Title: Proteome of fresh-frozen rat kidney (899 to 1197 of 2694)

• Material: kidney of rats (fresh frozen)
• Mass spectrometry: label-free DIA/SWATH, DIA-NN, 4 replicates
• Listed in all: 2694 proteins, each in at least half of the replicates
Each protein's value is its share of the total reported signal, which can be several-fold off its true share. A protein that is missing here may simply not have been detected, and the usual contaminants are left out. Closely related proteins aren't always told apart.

899. Mylk2 – Myosin light chain kinase 2, skeletal/cardiac muscle  80 ppm
900. Ddah2 – Putative hydrolase DDAH2  80 ppm
901. Apeh – Acylamino-acid-releasing enzyme  80 ppm
902. Dync1i2 – Cytoplasmic dynein 1 intermediate chain 2  80 ppm
903. Opa1 – Dynamin-like GTPase OPA1, mitochondrial  80 ppm
904. Epb41l1 – Band 4.1-like protein 1  79 ppm
905. Ptma – Prothymosin alpha  79 ppm
906. Lcmt2 – tRNA wybutosine-synthesizing protein 4  79 ppm
907. Elavl1 – ELAV-like protein 1  79 ppm
908. Snx1 – Sorting nexin-1  79 ppm
909. Hpcal1 – Hippocalcin-like protein 1  79 ppm
910. Cygb – Cytoglobin  79 ppm
911. Mlec – Malectin  78 ppm
912. Rbmx – RNA-binding motif protein, X chromosome  78 ppm
913. Mat2b – Methionine adenosyltransferase 2 subunit beta  78 ppm
914. Rnpep – Aminopeptidase B  78 ppm
915. Ctnnb1 – Catenin beta-1  77 ppm
916. Ugt2b15 – UDP-glucuronosyltransferase 2B15  77 ppm
917. Snd1 – Staphylococcal nuclease domain-containing protein 1  77 ppm
918. Eif3c – Eukaryotic translation initiation factor 3 subunit C  77 ppm
919. Rps29 – Small ribosomal subunit protein uS14  76 ppm
920. Nutf2 – Nuclear transport factor 2  76 ppm
921. Gars1 – Glycine--tRNA ligase  76 ppm
922. Macrod1 – ADP-ribose glycohydrolase MACROD1  76 ppm
923. Fabp5 – Fatty acid-binding protein 5  76 ppm
924. Ppp1ca/Ppp1cb/Ppp1cc – Serine/threonine-protein phosphatase PP1-alpha catalytic subunit  76 ppm
925. Crip2 – Cysteine-rich protein 2  76 ppm
926. Ssr1 – Translocon-associated protein subunit alpha  76 ppm
927. Copb2 – Coatomer subunit beta'  76 ppm
928. Ap1m1 – AP-1 complex subunit mu-1  76 ppm
929. Psmc5 – 26S proteasome regulatory subunit 8  76 ppm
930. Ehd3 – EH domain-containing protein 3  75 ppm
931. Eif2s3y/Eif2s3 – Eukaryotic translation initiation factor 2 subunit 3, Y-linked  75 ppm
932. P20759 – Ig gamma-1 chain C region  75 ppm
933. Eif3a – Eukaryotic translation initiation factor 3 subunit A  75 ppm
934. Arl3 – ADP-ribosylation factor-like protein 3  74 ppm
935. Sec22b – Vesicle-trafficking protein SEC22b  74 ppm
936. Bsnd – Barttin  74 ppm
937. Capn2 – Calpain-2 catalytic subunit  74 ppm
938. Ddb1 – DNA damage-binding protein 1  74 ppm
939. Eif4h – Eukaryotic translation initiation factor 4H  74 ppm
940. Serpinb1a – Leukocyte elastase inhibitor A  74 ppm
941. Naga – Alpha-N-acetylgalactosaminidase  74 ppm
942. Cops4 – COP9 signalosome complex subunit 4  74 ppm
943. Diaph1 – Protein diaphanous homolog 1  74 ppm
944. Ufm1 – Ubiquitin-fold modifier 1  74 ppm
945. Bpnt1 – 3'(2'),5'-bisphosphate nucleotidase 1  74 ppm
946. Cbr1 – Carbonyl reductase [NADPH] 1  74 ppm
947. Dnm1l – Dynamin-1-like protein  74 ppm
948. Pfdn2 – Prefoldin subunit 2  74 ppm
949. Pcyt1a – Choline-phosphate cytidylyltransferase A  73 ppm
950. Cdk5rap3 – CDK5 regulatory subunit-associated protein 3  73 ppm
951. Psap – Prosaposin  73 ppm
952. Psmd11 – 26S proteasome non-ATPase regulatory subunit 11  73 ppm
953. Csrp3 – Cysteine and glycine-rich protein 3  73 ppm
954. Synj2bp – Synaptojanin-2-binding protein  73 ppm
955. Psmd13 – 26S proteasome non-ATPase regulatory subunit 13  72 ppm
956. Txnrd2 – Thioredoxin reductase 2, mitochondrial  72 ppm
957. Rpl39 – Large ribosomal subunit protein eL39  72 ppm
958. Eif4a3 – Eukaryotic initiation factor 4A-III  72 ppm
959. Tpd52l2 – Tumor protein D54  72 ppm
960. Atad3a – ATPase family AAA domain-containing protein 3A  72 ppm
961. Arcn1 – Coatomer subunit delta  72 ppm
962. Septin2 – Septin-2  71 ppm
963. Copb1 – Coatomer subunit beta  71 ppm
964. Oscp1 – Protein OSCP1  71 ppm
965. Kidins220 – Kinase D-interacting substrate of 220 kDa  71 ppm
966. Tmed9 – Transmembrane emp24 domain-containing protein 9  71 ppm
967. Fis1 – Mitochondrial fission 1 protein  71 ppm
968. Rps27 – Small ribosomal subunit protein eS27  71 ppm
969. Csrp2 – Cysteine and glycine-rich protein 2  71 ppm
970. Pdia4 – Protein disulfide-isomerase A4  71 ppm
971. Napa – Alpha-soluble NSF attachment protein  71 ppm
972. Eif6 – Eukaryotic translation initiation factor 6  71 ppm
973. Psmc2 – 26S proteasome regulatory subunit 7  70 ppm
974. Dynlrb1 – Dynein light chain roadblock-type 1  70 ppm
975. Timm44 – Mitochondrial import inner membrane translocase subunit TIM44  70 ppm
976. Fam210a – Protein FAM210A  70 ppm
977. Ola1 – Obg-like ATPase 1  70 ppm
978. Slc22a1 – Solute carrier family 22 member 1  70 ppm
979. Psmc4 – 26S proteasome regulatory subunit 6B  70 ppm
980. P20767 – Ig lambda-2 chain C region  69 ppm
981. Uso1 – General vesicular transport factor p115  69 ppm
982. Rbbp7 – Histone-binding protein RBBP7  69 ppm
983. Q642A4 – UPF0598 protein C8orf82 homolog  69 ppm
984. Dnm2 – Dynamin-2  69 ppm
985. Pklr – Pyruvate kinase PKLR  69 ppm
986. Sgta – Small glutamine-rich tetratricopeptide repeat-containing protein alpha  69 ppm
987. Prodh2 – Hydroxyproline dehydrogenase  69 ppm
988. Picalm – Phosphatidylinositol-binding clathrin assembly protein  69 ppm
989. Afdn – Afadin  69 ppm
990. Vamp8 – Vesicle-associated membrane protein 8  69 ppm
991. Nptn – Neuroplastin  68 ppm
992. Arpc1b – Actin-related protein 2/3 complex subunit 1B  68 ppm
993. Keg1 – Glycine N-acyltransferase-like protein Keg1  68 ppm
994. Hsph1 – Heat shock protein 105 kDa  68 ppm
995. Dnah7 – Dynein axonemal heavy chain 7  68 ppm
996. Ybx1 – Y-box-binding protein 1  68 ppm
997. Sars1 – Serine--tRNA ligase, cytoplasmic  68 ppm
998. Mapk1 – Mitogen-activated protein kinase 1  68 ppm
999. Clu – Clusterin  67 ppm
1000. Prelp – Prolargin  67 ppm
1001. Arf6 – ADP-ribosylation factor 6  67 ppm
1002. Iyd – Iodotyrosine deiodinase 1  67 ppm
1003. Tmed10 – Transmembrane emp24 domain-containing protein 10  67 ppm
1004. Sacm1l – Phosphatidylinositol-3-phosphatase SAC1  67 ppm
1005. Hacl1 – 2-hydroxyacyl-CoA lyase 1  67 ppm
1006. Apex1 – DNA repair nuclease/redox regulator APEX1  67 ppm
1007. Khdrbs1 – KH domain-containing, RNA-binding, signal transduction-associated protein 1  67 ppm
1008. Krt7 – Keratin, type II cytoskeletal 7  67 ppm
1009. Ddx39b – Spliceosome RNA helicase Ddx39b  67 ppm
1010. Pmpcb – Mitochondrial-processing peptidase subunit beta  66 ppm
1011. Vwa5a – von Willebrand factor A domain-containing protein 5A  66 ppm
1012. Fasn – Fatty acid synthase  66 ppm
1013. Pkn2 – Serine/threonine-protein kinase N2  66 ppm
1014. Gda – Guanine deaminase  66 ppm
1015. Tmpo – Lamina-associated polypeptide 2, isoform beta  66 ppm
1016. Gmfb – Glia maturation factor beta  66 ppm
1017. Hspa1a/Hspa1b – Heat shock 70 kDa protein 1A  66 ppm
1018. Ptgr1 – Prostaglandin reductase 1  66 ppm
1019. Rufy3 – Protein RUFY3  66 ppm
1020. Maoa – Amine oxidase [flavin-containing] A  65 ppm
1021. Kng1 – Kininogen-1  65 ppm
1022. Rtn3 – Reticulon-3  65 ppm
1023. Gnl1 – Guanine nucleotide-binding protein-like 1  65 ppm
1024. Hibch – 3-hydroxyisobutyryl-CoA hydrolase, mitochondrial  65 ppm
1025. Rab8a – Ras-related protein Rab-8A  65 ppm
1026. Ubr5 – E3 ubiquitin-protein ligase UBR5  65 ppm
1027. Apoc1 – Apolipoprotein C-I  65 ppm
1028. Nampt – Nicotinamide phosphoribosyltransferase  65 ppm
1029. Cyp2d1/Cyp2d10 – Cytochrome P450 2D1  65 ppm
1030. Snap23 – Synaptosomal-associated protein 23  65 ppm
1031. Lta4h – Leukotriene A-4 hydrolase  64 ppm
1032. Capns1 – Calpain small subunit 1  64 ppm
1033. Fhl2 – Four and a half LIM domains protein 2  64 ppm
1034. Krt18 – Keratin, type I cytoskeletal 18  64 ppm
1035. Ces1d – Carboxylesterase 1D  64 ppm
1036. Kif5b – Kinesin-1 heavy chain  64 ppm
1037. Psmd2 – 26S proteasome non-ATPase regulatory subunit 2  64 ppm
1038. S100a11 – Protein S100-A11  64 ppm
1039. Ces1c – Carboxylesterase 1C  64 ppm
1040. Ca4 – Carbonic anhydrase 4  63 ppm
1041. Hspa2 – Heat shock-related 70 kDa protein 2  63 ppm
1042. Slc25a15 – Mitochondrial ornithine transporter 1  63 ppm
1043. Slc23a1 – Solute carrier family 23 member 1  63 ppm
1044. Rpl28 – Large ribosomal subunit protein eL28  63 ppm
1045. Calu – Calumenin  63 ppm
1046. Ceacam1 – Cell adhesion molecule CEACAM1  63 ppm
1047. P16391 – RT1 class I histocompatibility antigen, AA alpha chain  63 ppm
1048. Gnmt – Glycine N-methyltransferase  63 ppm
1049. Dpp10 – Inactive dipeptidyl peptidase 10  62 ppm
1050. Sugct – Succinyl-CoA:glutarate CoA-transferase  62 ppm
1051. G6pdx – Glucose-6-phosphate 1-dehydrogenase  62 ppm
1052. Bcam – Basal cell adhesion molecule  62 ppm
1053. Nsf – Vesicle-fusing ATPase  61 ppm
1054. Hmgcs1 – Hydroxymethylglutaryl-CoA synthase, cytoplasmic  61 ppm
1055. Entpd5 – Ectonucleoside triphosphate diphosphohydrolase 5  61 ppm
1056. Adi1 – Acireductone dioxygenase  61 ppm
1057. Ppme1 – Protein phosphatase methylesterase 1  61 ppm
1058. Cyp2e1 – Cytochrome P450 2E1  61 ppm
1059. Pmpca – Mitochondrial-processing peptidase subunit alpha  61 ppm
1060. Psmd1 – 26S proteasome non-ATPase regulatory subunit 1  61 ppm
1061. Plg – Plasminogen  61 ppm
1062. Pex6 – Peroxisomal ATPase PEX6  61 ppm
1063. Nucb1 – Nucleobindin-1  61 ppm
1064. Tmem126a – Transmembrane protein 126A  61 ppm
1065. Psmb5 – Proteasome subunit beta type-5  61 ppm
1066. Kars1 – Lysine--tRNA ligase  60 ppm
1067. Lpp – Lipoma-preferred partner homolog  60 ppm
1068. Atad1 – Outer mitochondrial transmembrane helix translocase  60 ppm
1069. Prkar1a – cAMP-dependent protein kinase type I-alpha regulatory subunit  60 ppm
1070. Dlg1 – Disks large homolog 1  60 ppm
1071. Rps24 – Small ribosomal subunit protein eS24  60 ppm
1072. Tomm70 – Mitochondrial import receptor subunit TOM70  60 ppm
1073. Parva – Alpha-parvin  60 ppm
1074. Ndufa11 – NADH dehydrogenase [ubiquinone] 1 alpha subcomplex subunit 11  60 ppm
1075. Mapt – Microtubule-associated protein tau  60 ppm
1076. Tars1 – Threonine--tRNA ligase 1, cytoplasmic  60 ppm
1077. Psmb6 – Proteasome subunit beta type-6  60 ppm
1078. Lgals5 – Galectin-5  59 ppm
1079. M6pr – Cation-dependent mannose-6-phosphate receptor  59 ppm
1080. Trappc3 – Trafficking protein particle complex subunit 3  59 ppm
1081. Nexn – Nexilin  59 ppm
1082. Dnaja2 – DnaJ homolog subfamily A member 2  59 ppm
1083. Ide – Insulin-degrading enzyme  59 ppm
1084. RT1-Aw2 – Class I histocompatibility antigen, Non-RT1.A alpha-1 chain  59 ppm
1085. Nucks1 – Nuclear ubiquitous casein and cyclin-dependent kinase substrate 1  59 ppm
1086. Acat2 – Acetyl-CoA acetyltransferase, cytosolic  58 ppm
1087. Mapre1 – Microtubule-associated protein RP/EB family member 1  58 ppm
1088. Map1 – T-kininogen 1  58 ppm
1089. Map2k2/Map2k1 – Dual specificity mitogen-activated protein kinase kinase 2  58 ppm
1090. Blmh – Bleomycin hydrolase  58 ppm
1091. Rab18 – Ras-related protein Rab-18  58 ppm
1092. Acad11 – Acyl-CoA dehydrogenase family member 11  58 ppm
1093. Rars1 – Arginine--tRNA ligase, cytoplasmic  58 ppm
1094. Fbl – rRNA 2'-O-methyltransferase fibrillarin  58 ppm
1095. Tpr – Nucleoprotein TPR  58 ppm
1096. Prxl2b – Prostamide/prostaglandin F synthase  58 ppm
1097. Atp1a4 – Sodium/potassium-transporting ATPase subunit alpha-4  57 ppm
1098. Rtn4 – Reticulon-4  57 ppm
1099. Soat2 – Sterol O-acyltransferase 2  57 ppm
1100. Fmo4 – Dimethylaniline monooxygenase [N-oxide-forming] 4  57 ppm
1101. Aurkb – Aurora kinase B  57 ppm
1102. Chp1 – Calcineurin B homologous protein 1  57 ppm
1103. Psmb9 – Proteasome subunit beta type-9  57 ppm
1104. Ppp1r12a – Protein phosphatase 1 regulatory subunit 12A  56 ppm
1105. Cndp1 – Beta-Ala-His dipeptidase  56 ppm
1106. Hdgf – Hepatoma-derived growth factor  55 ppm
1107. G6pc1 – Glucose-6-phosphatase catalytic subunit 1  55 ppm
1108. Capza1 – F-actin-capping protein subunit alpha-1  55 ppm
1109. Myh11 – Myosin-11  55 ppm
1110. Ociad1 – OCIA domain-containing protein 1  55 ppm
1111. Hmox2 – Heme oxygenase 2  55 ppm
1112. Cask – Peripheral plasma membrane protein CASK  55 ppm
1113. Hdlbp – Vigilin  55 ppm
1114. Pxn – Paxillin  54 ppm
1115. Slc13a3 – Na(+)/dicarboxylate cotransporter 3  54 ppm
1116. Plvap – Plasmalemma vesicle-associated protein  54 ppm
1117. Enpp6 – Glycerophosphocholine cholinephosphodiesterase ENPP6  54 ppm
1118. Srsf6 – Serine/arginine-rich splicing factor 6  54 ppm
1119. Plec – Plectin  54 ppm
1120. Dnaja1 – DnaJ homolog subfamily A member 1  54 ppm
1121. Tmem30a – Cell cycle control protein 50A  54 ppm
1122. Lamtor1 – Ragulator complex protein LAMTOR1  54 ppm
1123. Ppp1cc – Serine/threonine-protein phosphatase PP1-gamma catalytic subunit  54 ppm
1124. Nmral1 – NmrA-like family domain-containing protein 1  54 ppm
1125. Septin7 – Septin-7  54 ppm
1126. Asah1 – Acid ceramidase  53 ppm
1127. Pfkm – ATP-dependent 6-phosphofructokinase, muscle type  53 ppm
1128. Ostf1 – Osteoclast-stimulating factor 1  53 ppm
1129. Cryab – Alpha-crystallin B chain  53 ppm
1130. Snu13 – NHP2-like protein 1  53 ppm
1131. Tomm20 – Mitochondrial import receptor subunit TOM20 homolog  53 ppm
1132. Ddx4 – Probable ATP-dependent RNA helicase DDX4  53 ppm
1133. Cbr4 – 3-oxoacyl-[acyl-carrier-protein] reductase  53 ppm
1134. Bzw1 – eIF5-mimic protein 2  53 ppm
1135. Tollip – Toll-interacting protein  53 ppm
1136. Map4 – Microtubule-associated protein 4  52 ppm
1137. Dnm1 – Dynamin-1  52 ppm
1138. Nudc – Nuclear migration protein nudC  52 ppm
1139. Pafah1b3 – Platelet-activating factor acetylhydrolase IB subunit alpha1  52 ppm
1140. Vapb – Vesicle-associated membrane protein-associated protein B  52 ppm
1141. Myo1d – Unconventional myosin-Id  52 ppm
1142. Synpo – Synaptopodin  52 ppm
1143. Prpf19 – Pre-mRNA-processing factor 19  52 ppm
1144. Mtdh – Protein LYRIC  52 ppm
1145. Ugt2b17 – UDP-glucuronosyltransferase 2B17  52 ppm
1146. Flot2 – Flotillin-2  52 ppm
1147. Caskin1 – Caskin-1  52 ppm
1148. Hnmt – Histamine N-methyltransferase  51 ppm
1149. Pfkl – ATP-dependent 6-phosphofructokinase, liver type  51 ppm
1150. Ralb – Ras-related protein Ral-B  51 ppm
1151. Wars1 – Tryptophan--tRNA ligase, cytoplasmic  51 ppm
1152. Prkag1 – 5'-AMP-activated protein kinase subunit gamma-1  51 ppm
1153. Cd9 – CD9 antigen  51 ppm
1154. Hsbp1 – Heat shock factor-binding protein 1  50 ppm
1155. Ufc1 – Ubiquitin-fold modifier-conjugating enzyme 1  50 ppm
1156. Eif3b – Eukaryotic translation initiation factor 3 subunit B  50 ppm
1157. Echdc1 – Ethylmalonyl-CoA decarboxylase  50 ppm
1158. Crk – Adapter molecule crk  50 ppm
1159. Cacybp – Calcyclin-binding protein  50 ppm
1160. Cavin2 – Caveolae-associated protein 2  50 ppm
1161. Vps4a – Vacuolar protein sorting-associated protein 4A  50 ppm
1162. Tpp2 – Tripeptidyl-peptidase 2  50 ppm
1163. C9 – Complement component C9  50 ppm
1164. Fubp1 – Far upstream element-binding protein 1  50 ppm
1165. Farsa – Phenylalanine--tRNA ligase alpha subunit  50 ppm
1166. Nln – Neurolysin, mitochondrial  50 ppm
1167. Renbp – N-acylglucosamine 2-epimerase  49 ppm
1168. Lypla2 – Acyl-protein thioesterase 2  49 ppm
1169. Ppm1b – Protein phosphatase 1B  49 ppm
1170. Tra2b – Transformer-2 protein homolog beta  49 ppm
1171. Pdlim5 – PDZ and LIM domain protein 5  49 ppm
1172. Clpx – ATP-dependent clpX-like chaperone, mitochondrial  49 ppm
1173. Orm1 – Alpha-1-acid glycoprotein  49 ppm
1174. Pde4d – 3',5'-cyclic-AMP phosphodiesterase 4D  49 ppm
1175. Trim28 – Transcription intermediary factor 1-beta  49 ppm
1176. Cnbp – CCHC-type zinc finger nucleic acid binding protein  49 ppm
1177. Padi2 – Protein-arginine deiminase type-2  49 ppm
1178. Ist1 – IST1 homolog  49 ppm
1179. Cpped1 – Serine/threonine-protein phosphatase CPPED1  49 ppm
1180. Scrn2 – Secernin-2  48 ppm
1181. Tm9sf4 – Transmembrane 9 superfamily member 4  48 ppm
1182. Gnai1 – Guanine nucleotide-binding protein G(i) subunit alpha-1  48 ppm
1183. Gnaq – Guanine nucleotide-binding protein G(q) subunit alpha  48 ppm
1184. Eif4e – Eukaryotic translation initiation factor 4E  48 ppm
1185. Rps15 – Small ribosomal subunit protein uS19  48 ppm
1186. Mesd – LRP chaperone MESD  48 ppm
1187. Gne – Bifunctional UDP-N-acetylglucosamine 2-epimerase/N-acetylmannosamine kinase  48 ppm
1188. Akr1b7 – Aldo-keto reductase family 1 member B7  48 ppm
1189. Nt5e – 5'-nucleotidase  48 ppm
1190. Mavs – Mitochondrial antiviral-signaling protein  48 ppm
1191. Copg1 – Coatomer subunit gamma-1  48 ppm
1192. Lztfl1 – Leucine zipper transcription factor-like protein 1  48 ppm
1193. Pclo – Protein piccolo  48 ppm
1194. Timm8b – Mitochondrial import inner membrane translocase subunit Tim8 B  48 ppm
1195. Krt19 – Keratin, type I cytoskeletal 19  48 ppm
1196. Kynu – Kynureninase  47 ppm
1197. Slc22a2 – Solute carrier family 22 member 2  47 ppm